== ORRM6, Organelle RRM domain-containing protein 6, chloroplastic, Arabidopsis thaliana [Q9FX45] ==

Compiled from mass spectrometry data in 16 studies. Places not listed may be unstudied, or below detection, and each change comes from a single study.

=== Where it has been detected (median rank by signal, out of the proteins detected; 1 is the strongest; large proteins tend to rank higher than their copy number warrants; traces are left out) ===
  rosette: #980 of 4600 (2 studies, 950 to 1000)
  leaf: #1400 of 3100 (2 studies, 1200 to 1600)
  whole plant: #2700 of 6500 (3 studies, 790 to 3000)
  seedling: #3300 of 6200 (4 studies, 2800 to 4000)

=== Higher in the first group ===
  cold (5 °C, 7 days) in the dark vs 20 °C at standard light, both with dexamethasone — leaves of hydroponically grown Arabidopsis thaliana plants carrying dexamethasone-inducible Agrobacterium ipt (DEX:IPT) — 2.4×
  24 h white light vs 0 h (etiolated) — whole seedlings of Arabidopsis thaliana Col-0 grown 3 days in the dark — 2.4× (n=3)
  72 h white light vs 0 h (etiolated) — whole seedlings of Arabidopsis thaliana Col-0 grown 3 days in the dark — 6.8× (n=3)
  96 h white light vs 0 h (etiolated) — whole seedlings of Arabidopsis thaliana Col-0 grown 3 days in the dark — 6.5× (n=3)
  lon1-1 mutant vs wild type Col-0 — 8-day-old dark-grown seedlings of Arabidopsis thaliana — 1.7× (n=3)
  carbon starvation vs control with carbon — Arabidopsis thaliana Col-0 plants — quantified only in carbon starvation (n=4)

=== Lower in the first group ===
  nitrogen starvation vs control with nitrogen — Arabidopsis thaliana Col-0 plants — quantified only in control (n=4)
  carbon starvation vs control with carbon, in atg5 knockout — Arabidopsis thaliana plants — 2.9× (n=4)
  nitrogen starvation vs control with nitrogen, in atg5 knockout — Arabidopsis thaliana plants — quantified only in atg5 control (n=4)
  nitrogen starvation vs control with nitrogen, in atg7 knockout — Arabidopsis thaliana plants — quantified only in atg7 control (n=4)
  nitrogen starvation vs control with nitrogen, in atg8 nine-gene mutant — Arabidopsis thaliana plants — quantified only in atg8 control (n=4)

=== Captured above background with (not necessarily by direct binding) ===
  UV crosslinked vs non-crosslinked oligo(dT) capture — oligo(dT) RNA interactome capture pull-downs from leaves of mature Arabidopsis thaliana Col-0 plants — 20× (n=4)
  AtGRP7 RNA-bait pull-down vs empty beads — pull-downs with beads from nucleoplasmic protein extract of Arabidopsis thaliana — 3.3× (n=4)